Burkholderia cenocepacia tar Methyl-accepting chemotaxis protein

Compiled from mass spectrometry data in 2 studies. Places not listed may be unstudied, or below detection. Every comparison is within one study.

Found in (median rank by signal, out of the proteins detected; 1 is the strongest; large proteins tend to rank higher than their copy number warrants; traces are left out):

  cultured cells	rank 590 of 3200 (2 studies, 480 to 700)

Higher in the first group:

  pglL complemented vs pglL deletion — Burkholderia cenocepacia K56-2 whole cells grown in LB — 2.2-fold (n=5)

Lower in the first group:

  pglL deletion vs wild type — Burkholderia cenocepacia K56-2 whole cells grown in LB — 3.5-fold (n=5)
  OGC deletion vs wild type — Burkholderia cenocepacia K56-2 whole cells grown in LB — 5.8-fold (n=5)
  pglL and OGC double deletion vs wild type — Burkholderia cenocepacia K56-2 whole cells grown in LB — 5-fold (n=5)
  pglL deletion vs wild type — Burkholderia cenocepacia K56-2 cells — 2.4-fold (n=4)
  fliF deletion vs wild type — Burkholderia cenocepacia K56-2 cells — 2.1-fold (n=4)